## LOC100526893, Uncharacterized protein, Glycine max [C6T2N6]

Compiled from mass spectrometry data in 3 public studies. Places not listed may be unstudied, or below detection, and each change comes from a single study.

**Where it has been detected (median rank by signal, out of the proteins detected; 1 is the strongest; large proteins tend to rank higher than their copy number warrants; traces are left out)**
alternative protein food  no. 710 of 4300 (1 study)
radicle  no. 660 of 3100 (1 study)
tempeh (microbial community with Glycine max)  no. 640 of 1100 (1 study)